**Cemip2, hyaluronoglucosaminidase, Rattus norvegicus**

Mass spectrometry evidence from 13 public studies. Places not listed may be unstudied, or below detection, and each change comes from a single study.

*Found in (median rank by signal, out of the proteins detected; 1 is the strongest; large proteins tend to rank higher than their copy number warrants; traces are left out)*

• primitive heart tube — rank 1800 of 7100 (1 study)
• frontal cortex — rank 1700 of 6700 (1 study)
• liver — rank 2900 of 5600 (2 studies, 2300 to 3600)
• lung — rank 3500 of 7600 (2 studies, 3400 to 3500)
• INS-1E cells — rank 4100 of 10000 (1 study)
• cardiomyocytes — rank 2800 of 4000 (1 study)
• heart primordium — rank 4000 of 7200 (1 study)
• hippocampus — rank 4700 of 8500 (2 studies, 4100 to 5200)
• glomerulus — rank 4000 of 6200 (1 study)
• heart — rank 4400 of 6700 (1 study)

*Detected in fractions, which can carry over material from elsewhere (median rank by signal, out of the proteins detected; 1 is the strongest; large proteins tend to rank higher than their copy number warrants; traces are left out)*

• frontal cortex, synaptosomes — rank 1500 of 6700 (1 study)
• INS-1E cells, membranes — rank 2600 of 9300 (1 study)

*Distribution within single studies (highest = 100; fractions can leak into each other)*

• fractions of INS-1E cells: membranes 100, nucleus 81, whole 51, cytoplasm 11

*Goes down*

• angiotumoroids of primary rat breast tumor cells co-cultured with adipose-derived microvascular fragments in low-attachment culture vs spheroids of rat adipose-derived microvascular fragments grown in low-attachment culture; angiotumoroid (tumor cells plus microvascular fragments) vs microvascular fragment spheroid: 1.7× (n=4)

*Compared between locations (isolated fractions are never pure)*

• Rattus norvegicus INS-1E cells; cytoplasm vs total lysate: 5.7× lower (n=3)
• Rattus norvegicus INS-1E cells; membrane fraction vs total lysate: 1.5× higher (n=3)